**At3g26460 (Major latex protein-like), Arabidopsis thaliana**

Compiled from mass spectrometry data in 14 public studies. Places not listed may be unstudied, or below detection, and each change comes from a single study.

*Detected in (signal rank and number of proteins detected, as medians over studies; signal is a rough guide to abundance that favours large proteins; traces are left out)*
• root: rank 1300 of 7100 (4 studies, 780 to 2700)
• seedling: rank 2400 of 5600 (8 studies, middle half 1300 to 3300)
• whole plant: rank 4500 of 7700 (2 studies, 2700 to 6200)

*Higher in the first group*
• 24 h white light vs 0 h (etiolated) — whole seedlings of Arabidopsis thaliana Col-0 grown 3 days in the dark — 1.7x (n=3)
• 48 h white light vs 0 h (etiolated) — whole seedlings of Arabidopsis thaliana Col-0 grown 3 days in the dark — 2x (n=3)
• 72 h white light vs 0 h (etiolated) — whole seedlings of Arabidopsis thaliana Col-0 grown 3 days in the dark — 2.2x (n=3)
• 96 h white light vs 0 h (etiolated) — whole seedlings of Arabidopsis thaliana Col-0 grown 3 days in the dark — 2.3x (n=3)
• nitrogen starvation vs control with nitrogen — Arabidopsis thaliana Col-0 plants — 9.7x (n=4)
• nitrogen starvation vs control with nitrogen, in atg5 knockout — Arabidopsis thaliana plants — 5.2x (n=4)
• nitrogen starvation vs control with nitrogen, in atg7 knockout — Arabidopsis thaliana plants — 4.5x (n=4)
• nitrogen starvation vs control with nitrogen, in atg8 nine-gene mutant — Arabidopsis thaliana plants — 3.7x (n=4)

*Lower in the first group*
• 10 mM KNO3 vs 1 mM KNO3, in Col-0 wild type — roots of 11-day-old Arabidopsis thaliana seedlings — 2.7x (n=4)

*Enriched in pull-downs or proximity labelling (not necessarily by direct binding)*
• FLAG-tagged wild-type HSP70-1 pull-down vs untagged control — anti-FLAG pull-downs from roots of Arabidopsis thaliana fei1fei2 seedlings — 2.7x (n=6)